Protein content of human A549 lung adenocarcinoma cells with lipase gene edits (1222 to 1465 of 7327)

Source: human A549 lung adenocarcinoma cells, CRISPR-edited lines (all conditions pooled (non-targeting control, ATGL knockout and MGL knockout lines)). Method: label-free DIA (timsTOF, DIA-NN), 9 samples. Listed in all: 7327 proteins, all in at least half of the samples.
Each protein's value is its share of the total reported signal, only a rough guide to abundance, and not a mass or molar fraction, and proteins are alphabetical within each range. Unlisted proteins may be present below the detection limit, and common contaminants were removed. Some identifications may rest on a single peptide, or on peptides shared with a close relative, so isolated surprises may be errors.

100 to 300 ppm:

| gene | protein id | name |
| --- | --- | --- |
| ABCC2 | Q92887 | ATP-binding cassette sub-family C member 2 |
| ACACA | Q13085 | Acetyl-CoA carboxylase 1 |
| ACIN1 | Q9UKV3 | Apoptotic chromatin condensation inducer in the nucleus |
| ADISSP | Q9GZN8 | Adipose-secreted signaling protein |
| ADSL | P30566 | Adenylosuccinate lyase |
| AGFG1 | P52594 | Arf-GAP domain and FG repeat-containing protein 1 |
| AGTRAP | Q6RW13 | Type-1 angiotensin II receptor-associated protein |
| ALDH3B1 | P43353 | Aldehyde dehydrogenase family 3 member B1 |
| AP1B1 | Q10567 | AP-1 complex subunit beta-1 |
| ARL6IP5 | O75915 | PRA1 family protein 3 |
| ARPIN | Q7Z6K5 | Arpin |
| ASNS | P08243 | Asparagine synthetase [glutamine-hydrolyzing] |
| ATOX1 | O00244 | Copper transport protein ATOX1 |
| ATP5PB | P24539 | ATP synthase peripheral stalk subunit b, mitochondrial |
| ATP6V1A | P38606 | V-type proton ATPase catalytic subunit A |
| ATP6V1B2 | P21281 | V-type proton ATPase subunit B, brain isoform |
| BLM | P54132 | RecQ-like DNA helicase BLM |
| BOP1 | Q14137 | Ribosome biogenesis protein BOP1 |
| BZW2 | Q9Y6E2 | eIF5-mimic protein 1 |
| C12orf57 | Q99622 | Protein C10 |
| CA12 | O43570 | Carbonic anhydrase 12 |
| CAPG | P40121 | Macrophage-capping protein |
| CAT | P04040 | Catalase |
| CBX1 | P83916 | Chromobox protein homolog 1 |
| CBX5 | P45973 | Chromobox protein homolog 5 |
| CCDC43 | Q96MW1 | Coiled-coil domain-containing protein 43 |
| CCN1 | O00622 | CCN family member 1 |
| CD47 | Q08722 | Leukocyte surface antigen CD47 |
| CD59 | P13987 | CD59 glycoprotein |
| CDC123 | O75794 | Translation initiation factor eIF2 assembly protein |
| CDC5L | Q99459 | Cell division cycle 5-like protein |
| CEACAM6 | P40199 | Cell adhesion molecule CEACAM6 |
| CELF1 | Q92879 | CUGBP Elav-like family member 1 |
| CHMP4B | Q9H444 | Charged multivesicular body protein 4b |
| CHMP5 | Q9NZZ3 | Charged multivesicular body protein 5 |
| CLINT1 | Q14677 | Clathrin interactor 1 |
| CLPX | O76031 | ATP-dependent clpX-like chaperone, mitochondrial |
| CLUH | O75153 | Clustered mitochondria protein homolog |
| CNN3 | Q15417 | Calponin-3 |
| COPS3 | Q9UNS2 | COP9 signalosome complex subunit 3 |
| COX7A2L | O14548 | Cytochrome c oxidase subunit 7A2-like, mitochondrial |
| CPNE1 | Q99829 | Copine-1 |
| CPS1 | P31327 | Carbamoyl-phosphate synthase [ammonia], mitochondrial |
| CSNK1D | P48730 | Casein kinase I isoform delta |
| CSNK2A1 | P68400 | Casein kinase II subunit alpha |
| CUL4B | Q13620 | Cullin-4B |
| CYB5A | P00167 | Cytochrome b5 |
| CYCS | P99999 | Cytochrome c |
| CYFIP1 | Q7L576 | Cytoplasmic FMR1-interacting protein 1 |
| DAP3 | P51398 | Small ribosomal subunit protein mS29 |
| DCTN3 | O75935 | Dynactin subunit 3 |
| DDX27 | Q96GQ7 | Probable ATP-dependent RNA helicase DDX27 |
| DECR1 | Q16698 | 2,4-dienoyl-CoA reductase [(3E)-enoyl-CoA-producing], mitochondrial |
| DENND4C | Q5VZ89 | DENN domain-containing protein 4C |
| DHRS7 | Q9Y394 | Dehydrogenase/reductase SDR family member 7 |
| DIS3 | Q9Y2L1 | Exosome complex exonuclease RRP44 |
| DNAJC2 | Q99543 | DnaJ homolog subfamily C member 2 |
| DNAJC7 | Q99615 | DnaJ homolog subfamily C member 7 |
| DNM1L | O00429 | Dynamin-1-like protein |
| DNMT1 | P26358 | DNA (cytosine-5)-methyltransferase 1 |
| DNPEP | Q9ULA0 | Aspartyl aminopeptidase |
| DPM1 | O60762 | Dolichol-phosphate mannosyltransferase subunit 1 |
| DRG1 | Q9Y295 | Developmentally-regulated GTP-binding protein 1 |
| DSP | P15924 | Desmoplakin |
| DUSP12 | Q9UNI6 | Dual specificity protein phosphatase 12 |
| DUSP3 | P51452 | Dual specificity protein phosphatase 3 |
| DYNC1LI2 | O43237 | Cytoplasmic dynein 1 light intermediate chain 2 |
| EIF1 | P41567 | Eukaryotic translation initiation factor 1 |
| EIF3M | Q7L2H7 | Eukaryotic translation initiation factor 3 subunit M |
| EIF4E | P06730 | Eukaryotic translation initiation factor 4E |
| EPDR1 | Q9UM22 | Mammalian ependymin-related protein 1 |
| ERMP1 | Q7Z2K6 | Endoplasmic reticulum metallopeptidase 1 |
| EXOSC1 | Q9Y3B2 | Exosome complex component CSL4 |
| FAM120A | Q9NZB2 | Constitutive coactivator of PPAR-gamma-like protein 1 |
| FAM3C | Q92520 | Protein FAM3C |
| FBXO22 | Q8NEZ5 | F-box only protein 22 |
| FERMT2 | Q96AC1 | Fermitin family homolog 2 |
| FKBP10 | Q96AY3 | Peptidyl-prolyl cis-trans isomerase FKBP10 |
| FKBP1A | P62942 | Peptidyl-prolyl cis-trans isomerase FKBP1A |
| FKBP9 | O95302 | Peptidyl-prolyl cis-trans isomerase FKBP9 |
| FLII | Q13045 | Protein flightless-1 homolog |
| FLOT2 | Q14254 | Flotillin-2 |
| GATD3 | P0DPI2 | Glutamine amidotransferase-like class 1 domain-containing protein 3, mitochondrial |
| GFM1 | Q96RP9 | Elongation factor G, mitochondrial |
| GFUS | Q13630 | GDP-L-fucose synthase |
| GLRX | P35754 | Glutaredoxin-1 |
| GMFB | P60983 | Glia maturation factor beta |
| GNPDA1 | P46926 | Glucosamine-6-phosphate deaminase 1 |
| GORASP2 | Q9H8Y8 | Golgi reassembly-stacking protein 2 |
| GPD2 | P43304 | Glycerol-3-phosphate dehydrogenase, mitochondrial |
| GRWD1 | Q9BQ67 | Glutamate-rich WD repeat-containing protein 1 |
| GSN | P06396 | Gelsolin |
| GTF2F1 | P35269 | General transcription factor IIF subunit 1 |
| HCCS | P53701 | Holocytochrome c-type synthase |
| HEXIM1 | O94992 | Protein HEXIM1 |
| HIBADH | P31937 | 3-hydroxyisobutyrate dehydrogenase, mitochondrial |
| HLA-B | P01889 | HLA class I histocompatibility antigen, B alpha chain |
| HMGB2 | P26583 | High mobility group protein B2 |
| IDH2 | P48735 | Isocitrate dehydrogenase [NADP], mitochondrial |
| INF2 | Q27J81 | Inverted formin-2 |
| IRGQ | Q8WZA9 | Immunity-related GTPase family Q protein |
| ISOC1 | Q96CN7 | Isochorismatase domain-containing protein 1 |
| IST1 | P53990 | IST1 homolog |
| ISYNA1 | Q9NPH2 | Inositol-3-phosphate synthase 1 |
| ITGAV | P06756 | Integrin alpha-V |
| JUP | P14923 | Junction plakoglobin |
| KMT2C | Q8NEZ4 | Histone-lysine N-methyltransferase 2C |
| KRAS | P01116 | GTPase KRas |
| KTN1 | Q86UP2 | Kinectin |
| LACTB2 | Q53H82 | Endoribonuclease LACTB2 |
| LARP4 | Q71RC2 | La-related protein 4 |
| LIN7C | Q9NUP9 | Protein lin-7 homolog C |
| LRRFIP1 | Q32MZ4 | Leucine-rich repeat flightless-interacting protein 1 |
| LSM8 | O95777 | U6 snRNA-associated Sm-like protein LSm8 |
| LUC7L2 | Q9Y383 | Putative RNA-binding protein Luc7-like 2 |
| MAD2L1 | Q13257 | Mitotic spindle assembly checkpoint protein MAD2A |
| MAP2K1 | Q02750 | Dual specificity mitogen-activated protein kinase kinase 1 |
| MAVS | Q7Z434 | Mitochondrial antiviral-signaling protein |
| MCTS1 | Q9ULC4 | Malignant T-cell-amplified sequence 1 |
| METTL1 | Q9UBP6 | tRNA (guanine-N(7)-)-methyltransferase |
| MPRIP | Q6WCQ1 | Myosin phosphatase Rho-interacting protein |
| MPST | P25325 | 3-mercaptopyruvate sulfurtransferase |
| MRM3 | Q9HC36 | rRNA methyltransferase 3, mitochondrial |
| MRPL21 | Q7Z2W9 | Large ribosomal subunit protein bL21m |
| MRPL38 | Q96DV4 | Large ribosomal subunit protein mL38 |
| MRPL39 | Q9NYK5 | Large ribosomal subunit protein mL39 |
| MRPL50 | Q8N5N7 | Large ribosomal subunit protein mL50 |
| MRPL54 | Q6P161 | Large ribosomal subunit protein mL54 |
| MRTO4 | Q9UKD2 | mRNA turnover protein 4 homolog |
| MTA2 | O94776 | Metastasis-associated protein MTA2 |
| MTCH2 | Q9Y6C9 | Mitochondrial carrier homolog 2 |
| MUC5B | Q9HC84 | Mucin-5B |
| MYH10 | P35580 | Myosin-10 |
| MYO1E | Q12965 | Unconventional myosin-Ie |
| NCKAP1 | Q9Y2A7 | Nck-associated protein 1 |
| NCLN | Q969V3 | BOS complex subunit NCLN |
| NCOA5 | Q9HCD5 | Nuclear receptor coactivator 5 |
| NDRG3 | Q9UGV2 | Protein NDRG3 |
| NDUFA10 | O95299 | NADH dehydrogenase [ubiquinone] 1 alpha subcomplex subunit 10, mitochondrial |
| NDUFA13 | Q9P0J0 | NADH dehydrogenase [ubiquinone] 1 alpha subcomplex subunit 13 |
| NDUFA2 | O43678 | NADH dehydrogenase [ubiquinone] 1 alpha subcomplex subunit 2 |
| NDUFAF3 | Q9BU61 | NADH dehydrogenase [ubiquinone] 1 alpha subcomplex assembly factor 3 |
| NDUFS3 | O75489 | NADH dehydrogenase [ubiquinone] iron-sulfur protein 3, mitochondrial |
| NDUFV1 | P49821 | NADH dehydrogenase [ubiquinone] flavoprotein 1, mitochondrial |
| NENF | Q9UMX5 | Neudesin |
| NHP2 | Q9NX24 | H/ACA ribonucleoprotein complex subunit 2 |
| NQO2 | P16083 | Ribosyldihydronicotinamide dehydrogenase [quinone] |
| NR3C1 | P04150 | Glucocorticoid receptor |
| NUMA1 | Q14980 | Nuclear mitotic apparatus protein 1 |
| NUP205 | Q92621 | Nuclear pore complex protein Nup205 |
| NUP210 | Q8TEM1 | Nuclear pore membrane glycoprotein 210 |
| NUP88 | Q99567 | Nuclear pore complex protein Nup88 |
| NUP98 | P52948 | Nuclear pore complex protein Nup98-Nup96 |
| OGDH | Q02218 | 2-oxoglutarate dehydrogenase complex component E1 |
| OGFR | Q9NZT2 | Opioid growth factor receptor |
| ORMDL2 | Q53FV1 | ORM1-like protein 2 |
| OXA1L | Q15070 | Mitochondrial inner membrane protein OXA1L |
| PABPC4 | Q13310 | Polyadenylate-binding protein 4 |
| PACS1 | Q6VY07 | Phosphofurin acidic cluster sorting protein 1 |
| PBDC1 | Q9BVG4 | Protein PBDC1 |
| PDCD11 | Q14690 | Protein RRP5 homolog |
| PDCL3 | Q9H2J4 | Phosducin-like protein 3 |
| PDHA1 | P08559 | Pyruvate dehydrogenase E1 component subunit alpha, somatic form, mitochondrial |
| PFDN4 | Q9NQP4 | Prefoldin subunit 4 |
| PHGDH | O43175 | D-3-phosphoglycerate dehydrogenase |
| PITPNB | P48739 | Phosphatidylinositol transfer protein beta isoform |
| PLA2G4A | P47712 | Cytosolic phospholipase A2 |
| PNPO | Q9NVS9 | Pyridoxine-5'-phosphate oxidase |
| PPIL1 | Q9Y3C6 | Peptidyl-prolyl cis-trans isomerase-like 1 |
| PPP2CA | P67775 | Serine/threonine-protein phosphatase 2A catalytic subunit alpha isoform |
| PPP2R5E | Q16537 | Serine/threonine-protein phosphatase 2A 56 kDa regulatory subunit epsilon isoform |
| PPP4C | P60510 | Serine/threonine-protein phosphatase 4 catalytic subunit |
| PPP5C | P53041 | Serine/threonine-protein phosphatase 5 |
| PRAF2 | O60831 | PRA1 family protein 2 |
| PREB | Q9HCU5 | Guanine nucleotide-exchange factor SEC12 |
| PRMT3 | O60678 | Protein arginine N-methyltransferase 3 |
| PRPF4 | O43172 | U4/U6 small nuclear ribonucleoprotein Prp4 |
| PRPS2 | P11908 | Ribose-phosphate pyrophosphokinase 2 |
| PSIP1 | O75475 | PC4 and SFRS1-interacting protein |
| PSMD6 | Q15008 | 26S proteasome non-ATPase regulatory subunit 6 |
| PYCARD | Q9ULZ3 | Apoptosis-associated speck-like protein containing a CARD |
| RABL6 | Q3YEC7 | Rab-like protein 6 |
| RBBP9 | O75884 | Serine hydrolase RBBP9 |
| RBM10 | P98175 | RNA-binding protein 10 |
| RBM12 | Q9NTZ6 | RNA-binding protein 12 |
| RBPMS | Q93062 | RNA-binding protein with multiple splicing |
| RECQL | P46063 | ATP-dependent DNA helicase Q1 |
| RFC2 | P35250 | Replication factor C subunit 2 |
| RPA2 | P15927 | Replication protein A 32 kDa subunit |
| RRS1 | Q15050 | Ribosome biogenesis regulatory protein homolog |
| RSU1 | Q15404 | Ras suppressor protein 1 |
| SBDS | Q9Y3A5 | Ribosome maturation protein SBDS |
| SCARB1 | Q8WTV0 | Scavenger receptor class B member 1 |
| SCO1 | O75880 | Protein SCO1 homolog, mitochondrial |
| SCRIB | Q14160 | Protein scribble homolog |
| SCRN1 | Q12765 | Secernin-1 |
| SGTA | O43765 | Small glutamine-rich tetratricopeptide repeat-containing protein alpha |
| SLC25A11 | Q02978 | Mitochondrial 2-oxoglutarate/malate carrier protein |
| SLC27A2 | O14975 | Long-chain fatty acid transport protein 2 |
| SLC30A1 | Q9Y6M5 | Proton-coupled zinc antiporter SLC30A1 |
| SLC35B2 | Q8TB61 | Adenosine 3'-phospho 5'-phosphosulfate transporter 1 |
| SLK | Q9H2G2 | STE20-like serine/threonine-protein kinase |
| SMAD3 | P84022 | Mothers against decapentaplegic homolog 3 |
| SMARCA5 | O60264 | SWI/SNF-related matrix-associated actin-dependent regulator of chromatin subfamily A member 5 |
| SMARCE1 | Q969G3 | SWI/SNF-related matrix-associated actin-dependent regulator of chromatin subfamily E member 1 |
| SMC2 | O95347 | Structural maintenance of chromosomes protein 2 |
| SNX12 | Q9UMY4 | Sorting nexin-12 |
| SNX6 | Q9UNH7 | Sorting nexin-6 |
| SORD | Q00796 | Sorbitol dehydrogenase |
| SPAG9 | O60271 | C-Jun-amino-terminal kinase-interacting protein 4 |
| SSR4 | P51571 | Translocon-associated protein subunit delta |
| STAT3 | P40763 | Signal transducer and activator of transcription 3 |
| STT3B | Q8TCJ2 | Dolichyl-diphosphooligosaccharide--protein glycosyltransferase subunit STT3B |
| STX7 | O15400 | Syntaxin-7 |
| TAX1BP3 | O14907 | Tax1-binding protein 3 |
| TBC1D15 | Q8TC07 | TBC1 domain family member 15 |
| TES | Q9UGI8 | Testin |
| TMCO1 | Q9UM00 | Calcium load-activated calcium channel |
| TNKS1BP1 | Q9C0C2 | 182 kDa tankyrase-1-binding protein |
| TNS3 | Q68CZ2 | Tensin-3 |
| TOMM20 | Q15388 | Mitochondrial import receptor subunit TOM20 homolog |
| TOMM40 | O96008 | Mitochondrial import receptor subunit TOM40 homolog |
| TOR1AIP1 | Q5JTV8 | Torsin-1A-interacting protein 1 |
| TOR1AIP2 | Q8NFQ8 | Torsin-1A-interacting protein 2 |
| TRIM25 | Q14258 | E3 ubiquitin/ISG15 ligase TRIM25 |
| TSEN2 | Q8NCE0 | tRNA-splicing endonuclease subunit Sen2 |
| TSFM | P43897 | Elongation factor Ts, mitochondrial |
| TWF1 | Q12792 | Twinfilin-1 |
| U2SURP | O15042 | U2 snRNP-associated SURP motif-containing protein |
| UBLCP1 | Q8WVY7 | Ubiquitin-like domain-containing CTD phosphatase 1 |
| UBR4 | Q5T4S7 | E3 ubiquitin-protein ligase UBR4 |
| UCHL3 | P15374 | Ubiquitin carboxyl-terminal hydrolase isozyme L3 |
| UGGT1 | Q9NYU2 | UDP-glucose:glycoprotein glucosyltransferase 1 |
| UPF1 | Q92900 | Regulator of nonsense transcripts 1 |
| UPP1 | Q16831 | Uridine phosphorylase 1 |
| USP14 | P54578 | Ubiquitin carboxyl-terminal hydrolase 14 |
| USP7 | Q93009 | Ubiquitin carboxyl-terminal hydrolase 7 |
| USP9X | Q93008 | Ubiquitin carboxyl-terminal hydrolase 9X |
| VBP1 | P61758 | Prefoldin subunit 3 |
| VPS25 | Q9BRG1 | Vacuolar protein-sorting-associated protein 25 |
| VPS4B | O75351 | Vacuolar protein sorting-associated protein 4B |
| WDR18 | Q9BV38 | WD repeat-containing protein 18 |
| ZC3H15 | Q8WU90 | Zinc finger CCCH domain-containing protein 15 |
| ZFR | Q96KR1 | Zinc finger RNA-binding protein |